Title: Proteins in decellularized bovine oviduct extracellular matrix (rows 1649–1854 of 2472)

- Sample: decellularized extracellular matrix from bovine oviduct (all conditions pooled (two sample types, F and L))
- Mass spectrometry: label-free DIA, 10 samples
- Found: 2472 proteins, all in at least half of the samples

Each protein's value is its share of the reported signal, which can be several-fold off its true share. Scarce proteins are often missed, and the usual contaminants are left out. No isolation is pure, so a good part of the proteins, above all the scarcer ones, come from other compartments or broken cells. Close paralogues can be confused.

1649. RPS11 (Small ribosomal subunit protein uS17) [Q3T0V4] — 19 ppm, found in 9 of 10
1650. LRG1 (Leucine rich alpha-2-glycoprotein 1) [F6RMV5] — 19 ppm, found in 9 of 10
1651. PXN (Paxillin) [A0A3Q1M1X1] — 19 ppm
1652. TRAPPC3 (Trafficking protein particle complex subunit) [A0A3Q1MRB3] — 19 ppm, found in 7 of 10
1653. PSME2 (Proteasome activator complex subunit 2) [Q5E9G3] — 19 ppm, found in 7 of 10
1654. SKIC8 (Superkiller complex protein 8) [Q32LN7] — 19 ppm, found in 5 of 10
1655. C8G (Complement C8 gamma chain) [F6R7W8] — 19 ppm, found in 7 of 10
1656. MPP1 (55 kDa erythrocyte membrane protein) [Q17QN6] — 19 ppm, found in 8 of 10
1657. CHORDC1 (Cysteine and histidine-rich domain-containing protein 1) [Q29RL2] — 19 ppm
1658. APIP (Methylthioribulose-1-phosphate dehydratase) [Q0VCJ2] — 19 ppm, found in 6 of 10
1659. KERA (Keratocan) [O62702] — 19 ppm
1660. RIBC1 (RIB43A-like with coiled-coils protein 1) [Q0VC09] — 19 ppm, found in 8 of 10
1661. TOP1 (DNA topoisomerase I) [F1MN93] — 19 ppm, found in 6 of 10
1662. SNX6 (Sorting nexin 6) [A5D9F7] — 19 ppm, found in 8 of 10
1663. APMAP (Adipocyte plasma membrane-associated protein) [Q3T0E5] — 19 ppm, found in 6 of 10
1664. PFKM (ATP-dependent 6-phosphofructokinase, muscle type) [Q0IIG5] — 19 ppm, found in 7 of 10
1665. QPCT (Glutaminyl-peptide cyclotransferase) [Q28120] — 19 ppm, found in 6 of 10
1666. TXNRD2 (Thioredoxin reductase 2, mitochondrial) [Q9N2I8] — 19 ppm, found in 7 of 10
1667. RPS5 (Small ribosomal subunit protein uS7) [Q5E988] — 19 ppm, found in 9 of 10
1668. AKAP8L (A-kinase anchoring protein 8 like) [A0A3Q1LXQ9] — 19 ppm, found in 8 of 10
1669. RCC1 (Regulator of chromosome condensation 1) [A0A3Q1LX10] — 19 ppm, found in 9 of 10
1670. HPRT1 (Hypoxanthine-guanine phosphoribosyltransferase) [Q3SZ18] — 19 ppm, found in 7 of 10
1671. SMAD2 (Mothers against decapentaplegic homolog 2) [Q1W668] — 19 ppm, found in 8 of 10
1672. RSPH4A (Radial spoke head component 4A) [E1BGG1] — 19 ppm, found in 8 of 10
1673. A0A6B9SDY7 (Ig lamda chain variable region) — 19 ppm, found in 6 of 10
1674. PTPRF (Receptor-type tyrosine-protein phosphatase F) [A7MBJ4] — 19 ppm
1675. CLIC4 (Chloride intracellular channel protein 4) [Q9XSA7] — 18 ppm
1676. NDUFS2 (NADH dehydrogenase [ubiquinone] iron-sulfur protein 2, mitochondrial) [P17694] — 18 ppm, found in 8 of 10
1677. TRIP6 (Thyroid receptor-interacting protein 6) [Q3SX26] — 18 ppm, found in 9 of 10
1678. ARFGAP2 (ADP-ribosylation factor GTPase-activating protein 2) [A1L520] — 18 ppm, found in 9 of 10
1679. NEK7 (NIMA related kinase 7) [A0A3Q1M4K7] — 18 ppm, found in 9 of 10
1680. ANPEP (Aminopeptidase N) [P79098] — 18 ppm, found in 9 of 10
1681. STX7 (Syntaxin-7) [Q3ZBT5] — 18 ppm, found in 7 of 10
1682. XPC (XPC complex subunit, DNA damage recognition and repair factor) [E1BDJ1] — 18 ppm, found in 6 of 10
1683. PRPF38A (Pre-mRNA-splicing factor 38A) [Q0P5I6] — 18 ppm, found in 7 of 10
1684. SRC (Tyrosine-protein kinase) [E1BIM8] — 18 ppm, found in 8 of 10
1685. PRPF31 (Pre-mRNA-processing factor 31) [E1BM48] — 18 ppm, found in 9 of 10
1686. COL2A1 (Collagen alpha-1(II) chain) [P02459] — 18 ppm
1687. HAX1 (HCLS1-associated protein X-1) [Q2KIE2] — 18 ppm, found in 9 of 10
1688. PSIP1 (PC4 and SFRS1-interacting protein) [Q8MJG1] — 18 ppm, found in 6 of 10
1689. ANK3 (Ankyrin 3) [E1BNC9] — 18 ppm, found in 8 of 10
1690. UFL1 (E3 UFM1-protein ligase 1) [A1A4I9] — 18 ppm, found in 7 of 10
1691. EIF4H (Eukaryotic translation initiation factor 4H) [Q1JPH6] — 18 ppm, found in 8 of 10
1692. UPRT (Uracil phosphoribosyltransferase homolog) [Q32LA4] — 18 ppm, found in 7 of 10
1693. GSTM3 (Glutathione S-transferase) [Q2KIV8] — 18 ppm, found in 7 of 10
1694. STAM (Signal transducing adaptor molecule) [F6RS49] — 18 ppm, found in 6 of 10
1695. NEFH (Neurofilament heavy) [F1MSQ6] — 18 ppm
1696. NDUFS6 (NADH dehydrogenase [ubiquinone] iron-sulfur protein 6, mitochondrial) [P23934] — 18 ppm, found in 8 of 10
1697. ANKRD65 (Ankyrin repeat domain-containing protein 65) [A6QPE7] — 18 ppm, found in 7 of 10
1698. ADSS2 (Adenylosuccinate synthetase isozyme 2) [A7MBG0] — 18 ppm, found in 9 of 10
1699. TCEA1 (Transcription elongation factor A protein 1) [Q29RL9] — 18 ppm
1700. MMP23 (Matrix metalloproteinase-23) [Q2TBM7] — 18 ppm, found in 7 of 10
1701. CBX1 (Chromobox 1) [G5E6N7] — 18 ppm, found in 6 of 10
1702. F10 (Coagulation factor X) [P00743] — 18 ppm, found in 8 of 10
1703. PNN (Pinin) [P79122] — 18 ppm, found in 7 of 10
1704. PAPSS1 (3'-phosphoadenosine 5'-phosphosulfate synthase 1) [Q3T0J0] — 18 ppm
1705. XPNPEP3 (X-prolyl aminopeptidase 3) [E1BNA2] — 18 ppm, found in 9 of 10
1706. SMN1 (Survival motor neuron protein) [O18870] — 18 ppm, found in 8 of 10
1707. DMD (Uncharacterized protein) [A0A3Q1M1N1] — 18 ppm, found in 9 of 10
1708. PDE6D (Retinal rod rhodopsin-sensitive cGMP 3',5'-cyclic phosphodiesterase subunit delta) [Q95142] — 18 ppm, found in 8 of 10
1709. CYFIP1 (Cytoplasmic FMR1-interacting protein) [E1BN47] — 18 ppm, found in 9 of 10
1710. SF3B6 (Splicing factor 3B, 14 kDa subunit) [Q2KIQ7] — 18 ppm, found in 5 of 10
1711. ARMC6 (Armadillo repeat containing 6) [A6H718] — 18 ppm, found in 6 of 10
1712. TRIM65 (Tripartite motif containing 65) [A0A3Q1LME7] — 18 ppm, found in 7 of 10
1713. MMP2 (72 kDa type IV collagenase) [Q9GLE5] — 18 ppm
1714. SRSF9 (SFRS9 protein) [A4FUC6] — 18 ppm, found in 5 of 10
1715. INHBB (Inhibin beta B chain) [P42917] — 18 ppm, found in 7 of 10
1716. ZNF207 (Zinc finger protein 207) [A0A3Q1MTM8] — 17 ppm, found in 9 of 10
1717. HAPLN3 (HAPLN3 protein) [A5PK97] — 17 ppm, found in 9 of 10
1718. NAA10 (N-alpha-acetyltransferase 10) [Q2KI14] — 17 ppm, found in 9 of 10
1719. THBS3 (Thrombospondin 3) [A6QQT1] — 17 ppm
1720. ZBTB20 (Zinc finger and BTB domain containing 20) [A0A3Q1MWJ3] — 17 ppm
1721. CDC42EP4 (CDC42 effector protein (Rho GTPase binding) 4) [Q1RMQ9] — 17 ppm, found in 7 of 10
1722. ENDOD1 (ENDOD1 protein) [A7YY77] — 17 ppm, found in 8 of 10
1723. AHNAK2 (AHNAK nucleoprotein 2) [A0A3Q1LV73] — 17 ppm
1724. AMPH (Amphiphysin) [A0A3Q1ML18] — 17 ppm, found in 6 of 10
1725. RPIA (Ribose-5-phosphate isomerase) [Q3T186] — 17 ppm, found in 6 of 10
1726. A0A3Q1LPH5 (Gp_dh_N domain-containing protein) — 17 ppm, found in 7 of 10
1727. TTLL12 (Tubulin tyrosine ligase like 12) [Q08E58] — 17 ppm
1728. BZW1 (Basic leucine zipper and W2 domains 1) [F1MZK4] — 17 ppm
1729. MTFR1L (Mitochondrial fission regulator 1-like) [Q3ZBW7] — 17 ppm
1730. SFRP2 (Secreted frizzled-related protein 2) [Q3SX29] — 17 ppm, found in 7 of 10
1731. CLP1 (Polyribonucleotide 5'-hydroxyl-kinase Clp1) [A2VE01] — 17 ppm, found in 7 of 10
1732. ATP5PF (ATP synthase peripheral stalk subunit F6, mitochondrial) [P02721] — 17 ppm, found in 5 of 10
1733. PLOD1 (Procollagen-lysine,2-oxoglutarate 5-dioxygenase 1) [O77588] — 17 ppm, found in 8 of 10
1734. STMN1 (Stathmin) [Q3T0C7] — 17 ppm, found in 7 of 10
1735. SLC9A3R2 (Na(+)/H(+) exchange regulatory cofactor NHE-RF) [G3N1L5] — 17 ppm, found in 7 of 10
1736. LOC515551 (DNA damage inducible 1 homolog 2) [G3MYQ6] — 17 ppm, found in 9 of 10
1737. CFAP300 (Cilia- and flagella-associated protein 300) [Q2HJH8] — 17 ppm, found in 8 of 10
1738. ENDOG (Endonuclease G, mitochondrial) [P38447] — 17 ppm
1739. SSBP3 (Single stranded DNA binding protein 3) [A0A3Q1LNU3] — 17 ppm, found in 7 of 10
1740. LRRC40 (Leucine rich repeat containing 40) [A0A3Q1MRT9] — 17 ppm, found in 6 of 10
1741. GOLGB1 (Golgin B1) [A0A3Q1MAP7] — 17 ppm
1742. SEC16A (Protein transport protein sec16) [A0A3Q1LH60] — 17 ppm, found in 9 of 10
1743. EDF1 (Endothelial differentiation-related factor 1) [Q3T0V7] — 17 ppm, found in 7 of 10
1744. CETN3 (Centrin 3) [F1N547] — 17 ppm, found in 8 of 10
1745. SART3 (SART3 protein) [A7MB01] — 17 ppm, found in 8 of 10
1746. EXOSC8 (Exosome complex component RRP43) [Q2KHU3] — 17 ppm, found in 9 of 10
1747. TMED7 (TMED7 protein) [A4IFT6] — 17 ppm, found in 8 of 10
1748. PITHD1 (MGC159500 protein) [A5PK88] — 17 ppm, found in 6 of 10
1749. RPS25 (Small ribosomal subunit protein eS25) [Q56JX5] — 17 ppm, found in 5 of 10
1750. RO60 (Ro60, Y RNA binding protein) [F1MIZ7] — 17 ppm, found in 9 of 10
1751. RRM1 (Ribonucleoside-diphosphate reductase) [F1MSF1] — 17 ppm, found in 7 of 10
1752. SARS2 (Serine--tRNA ligase, mitochondrial) [Q9N0F3] — 17 ppm, found in 7 of 10
1753. A0A6B9SED3 (Ig lamda chain variable region) — 17 ppm, found in 7 of 10
1754. PODXL (Podocalyxin) [F1MLI8] — 17 ppm, found in 7 of 10
1755. NUP88 (Nucleoporin 88) [Q3SZ56] — 17 ppm, found in 8 of 10
1756. POLR2A (DNA-directed RNA polymerase II subunit RPB1) [G3MZY8] — 17 ppm, found in 6 of 10
1757. PSME1 (Proteasome activator complex subunit 1) [Q4U5R3] — 17 ppm, found in 8 of 10
1758. RSF1 (Remodeling and spacing factor 1) [A0A3Q1LP30] — 16 ppm, found in 8 of 10
1759. NCKAP1 (NCK associated protein 1) [A0A3Q1NN69] — 16 ppm, found in 8 of 10
1760. CMAS (N-acylneuraminate cytidylyltransferase) [Q3SZM5] — 16 ppm, found in 7 of 10
1761. SHBG (SHBG protein) [A5PKC2] — 16 ppm, found in 8 of 10
1762. C7H19orf71 (Chromosome 7 C19orf71 homolog) [F1MZJ1] — 16 ppm, found in 7 of 10
1763. PHPT1 (14 kDa phosphohistidine phosphatase) [Q32PA4] — 16 ppm, found in 7 of 10
1764. GFUS (GDP-4-keto-6-deoxy-D-mannose-3,5-epimerase-4-reductase) [A0A3Q1M2A1] — 16 ppm, found in 9 of 10
1765. GRIPAP1 (GRIP1 associated protein 1) [E1BPP9] — 16 ppm, found in 9 of 10
1766. VPS29 (Vacuolar protein sorting-associated protein 29) [Q3T0M0] — 16 ppm, found in 8 of 10
1767. BBS7 (Bardet-Biedl syndrome 7) [A0A3Q1M0R1] — 16 ppm, found in 7 of 10
1768. SNX12 (Sorting nexin 12) [A0A3Q1LVA8] — 16 ppm, found in 8 of 10
1769. Bv2 (Dynein axonemal heavy chain 9) [F1MJJ0] — 16 ppm, found in 9 of 10
1770. MAPRE2 (Microtubule-associated protein RP/EB family member 2) [Q3SZP2] — 16 ppm, found in 9 of 10
1771. CKMT1 (Creatine kinase U-type, mitochondrial) [Q9TTK8] — 16 ppm, found in 8 of 10
1772. SDR39U1 (Epimerase family protein SDR39U1) [Q17QH8] — 16 ppm, found in 7 of 10
1773. RPL34 (60S ribosomal protein L34) [F1ML72] — 16 ppm, found in 7 of 10
1774. CAPSL (Calcyphosine like) [A0A3Q1N7G5] — 16 ppm, found in 8 of 10
1775. DLD (Dihydrolipoyl dehydrogenase, mitochondrial) [F1N206] — 16 ppm, found in 5 of 10
1776. SSR1 (Translocon-associated protein subunit alpha) [A6QLP7] — 16 ppm, found in 8 of 10
1777. PDAP1 (PDGFA associated protein 1) [F1MNS8] — 16 ppm, found in 7 of 10
1778. SAMM50 (Sorting and assembly machinery component 50 homolog) [Q2HJ55] — 16 ppm, found in 7 of 10
1779. SNAPIN (SNARE-associated protein Snapin) [A4FUG0] — 16 ppm, found in 7 of 10
1780. ABCE1 (ABCE1 protein) [A4IFE6] — 16 ppm, found in 7 of 10
1781. CCDC78 (Coiled-coil domain containing 78) [E1BNT9] — 16 ppm, found in 9 of 10
1782. MED11 (Mediator of RNA polymerase II transcription subunit 11) [Q32L03] — 16 ppm, found in 6 of 10
1783. EPB41L2 (Erythrocyte membrane protein band 4.1 like 2) [A0A3Q1LWK1] — 16 ppm
1784. VPS28 (Vacuolar protein sorting-associated protein 28 homolog) [Q3T178] — 16 ppm
1785. PTK7 (Protein tyrosine kinase 7 (inactive)) [F1MWK8] — 16 ppm, found in 8 of 10
1786. TNS2 (Tensin 2) [A0A3Q1MYX6] — 16 ppm, found in 9 of 10
1787. CLPP (ATP-dependent Clp protease proteolytic subunit, mitochondrial) [Q2KHU4] — 16 ppm, found in 7 of 10
1788. WNK1 (Non-specific serine/threonine protein kinase) [A0A3Q1LPW7] — 16 ppm, found in 7 of 10
1789. ACAD8 (Isobutyryl-CoA dehydrogenase, mitochondrial) [Q0NXR6] — 16 ppm, found in 8 of 10
1790. ALDH16A1 (Aldehyde dehydrogenase family 16 member A1) [A6QR56] — 16 ppm, found in 9 of 10
1791. GEMIN6 (Gem-associated protein 6) [Q2KHW8] — 16 ppm, found in 7 of 10
1792. ACSS3 (Acyl-CoA synthetase short-chain family member 3, mitochondrial) [A7MB45] — 16 ppm, found in 8 of 10
1793. F1MDL7 (Coiled-coil domain containing 187) — 16 ppm, found in 6 of 10
1794. DAZAP1 (DAZ associated protein 1) [A0A3Q1M8V6] — 16 ppm, found in 9 of 10
1795. NMRAL1 (NmrA-like family domain-containing protein 1) [Q0VCN1] — 16 ppm, found in 6 of 10
1796. DYSF (Dysferlin) [A6QQP7] — 16 ppm, found in 8 of 10
1797. RDX (Radixin) [Q32LP2] — 16 ppm, found in 6 of 10
1798. DGKA (Diacylglycerol kinase alpha) [A0JN54] — 16 ppm, found in 7 of 10
1799. GSTT2 (Glutathione transferase) [A0A3S5ZPD5] — 15 ppm, found in 6 of 10
1800. TAP1 (TAP1 protein) [A6QPZ6] — 15 ppm
1801. NENF (Neudesin) [Q1JQA5] — 15 ppm, found in 5 of 10
1802. PRMT5 (Protein arginine N-methyltransferase 5) [A7YW45] — 15 ppm, found in 6 of 10
1803. SLC25A11 (Mitochondrial 2-oxoglutarate/malate carrier protein) [P22292] — 15 ppm, found in 8 of 10
1804. TPT1 (Translationally-controlled tumor protein) [Q5E984] — 15 ppm, found in 6 of 10
1805. MOCS3 (Adenylyltransferase and sulfurtransferase MOCS3) [A1A4L8] — 15 ppm, found in 7 of 10
1806. UBA2 (SUMO-activating enzyme subunit 2) [A4FV12] — 15 ppm, found in 8 of 10
1807. RPS4 (Small ribosomal subunit protein eS4) [P79103] — 15 ppm, found in 8 of 10
1808. UBE2D2 (Ubiquitin-conjugating enzyme E2 D2) [Q1RMX2] — 15 ppm, found in 7 of 10
1809. IFT57 (Intraflagellar transport protein 57 homolog) [Q5EA95] — 15 ppm, found in 7 of 10
1810. CAND1 (Cullin-associated NEDD8-dissociated protein 1) [A7MBJ5] — 15 ppm, found in 8 of 10
1811. CFL2 (Cofilin-2) [Q148F1] — 15 ppm, found in 7 of 10
1812. PON1 (Paraoxonase) [A9UIB1] — 15 ppm, found in 9 of 10
1813. UBE2G2 (Ubiquitin-conjugating enzyme E2 G2) [Q17QG5] — 15 ppm, found in 5 of 10
1814. KEAP1 (Kelch-like ECH-associated protein 1) [A7MBG4] — 15 ppm, found in 6 of 10
1815. NDUFA5 (NADH dehydrogenase [ubiquinone] 1 alpha subcomplex subunit 5) [P23935] — 15 ppm
1816. ERP29 (Endoplasmic reticulum resident protein 29) [P81623] — 15 ppm, found in 8 of 10
1817. PGPEP1 (Pyroglutamyl-peptidase I) [A0A3Q1LVI9] — 15 ppm, found in 7 of 10
1818. PEPD (Peptidase D) [F6Q234] — 15 ppm, found in 8 of 10
1819. CARHSP1 (Calcium regulated heat stable protein 1) [Q2NKU4] — 15 ppm, found in 7 of 10
1820. A0A6B9SE14 (Ig heavy chain variable region) — 15 ppm, found in 9 of 10
1821. HDAC2 (Histone deacetylase 2) [F1MFZ7] — 15 ppm
1822. PRKCA (Protein kinase C alpha type) [P04409] — 15 ppm, found in 8 of 10
1823. ADPRS (ADP-ribosylhydrolase ARH3) [Q3SYV9] — 15 ppm, found in 6 of 10
1824. RAB3D (Ras-related protein Rab-3) [A0A3Q1MDS4] — 15 ppm, found in 6 of 10
1825. DYNC1LI2 (Dynein light intermediate chain) [F1MBQ0] — 15 ppm, found in 7 of 10
1826. RANBP3 (RAN binding protein 3) [A0A3Q1LX08] — 15 ppm, found in 5 of 10
1827. NEK9 (NIMA related kinase 9) [F1MM88] — 15 ppm, found in 8 of 10
1828. BLVRB (Flavin reductase (NADPH)) [P52556] — 15 ppm, found in 9 of 10
1829. PLIN3 (Perilipin) [Q3SX32] — 15 ppm, found in 7 of 10
1830. CASK (Calcium/calmodulin dependent serine protein kinase) [A0A3Q1N8J3] — 15 ppm, found in 7 of 10
1831. APCS (Serum amyloid P-component) [Q3T004] — 15 ppm, found in 9 of 10
1832. NUDT3 (Diphosphoinositol polyphosphate phosphohydrolase 1) [A2VE79] — 15 ppm, found in 7 of 10
1833. CA8 (CA8 protein) [A4IFV2] — 15 ppm, found in 7 of 10
1834. PALM2 (Paralemmin 2) [F1N1T3] — 15 ppm, found in 9 of 10
1835. ABHD10 (Palmitoyl-protein thioesterase ABHD10, mitochondrial) [Q5E9H9] — 15 ppm, found in 7 of 10
1836. HSPA4L (Heat shock protein family A (Hsp70) member 4 like) [A0A3Q1M008] — 15 ppm, found in 8 of 10
1837. CCDC25 (Coiled-coil domain-containing protein 25) [Q3SZX8] — 15 ppm
1838. P4HA1 (Prolyl 4-hydroxylase subunit alpha-1) [Q1RMU3] — 15 ppm, found in 6 of 10
1839. PLOD3 (Procollagen-lysine 5-dioxygenase) [F1MET0] — 15 ppm, found in 7 of 10
1840. CSTB (Cystatin-B) [P25417] — 15 ppm, found in 6 of 10
1841. PIP4K2A (Phosphatidylinositol-5-phosphate 4-kinase type 2 alpha) [F1MHR4] — 15 ppm, found in 9 of 10
1842. GSTK1 (Glutathione S-transferase kappa) [F1MRG0] — 15 ppm, found in 5 of 10
1843. SEC24C (SEC24 homolog C, COPII coat complex component) [A0A3Q1LU21] — 15 ppm, found in 7 of 10
1844. VAPB (Vesicle-associated membrane protein-associated protein B) [A2VDZ9] — 15 ppm, found in 7 of 10
1845. BORCS7 (BLOC-1-related complex subunit 7) [Q2KIB7] — 15 ppm, found in 6 of 10
1846. DNAJB4 (DnaJ homolog subfamily B member 4) [Q2KIT4] — 14 ppm, found in 7 of 10
1847. NCBP2 (Nuclear cap-binding protein subunit 2) [Q3ZBJ1] — 14 ppm, found in 5 of 10
1848. BICD2 (BICD cargo adaptor 2) [G3N3P0] — 14 ppm, found in 8 of 10
1849. TSG101 (TSG101 protein) [A3KN51] — 14 ppm, found in 8 of 10
1850. FDX1 (Adrenodoxin, mitochondrial) [P00257] — 14 ppm, found in 7 of 10
1851. LOC507443 (Beta_elim_lyase domain-containing protein) [F1MVX8] — 14 ppm, found in 6 of 10
1852. EIF3D (Eukaryotic translation initiation factor 3 subunit D) [Q3T122] — 14 ppm, found in 8 of 10
1853. FBLIM1 (Filamin-binding LIM protein 1) [Q1JQB5] — 14 ppm, found in 7 of 10
1854. ABI3 (ABI family member 3) [A4FUD5] — 14 ppm, found in 6 of 10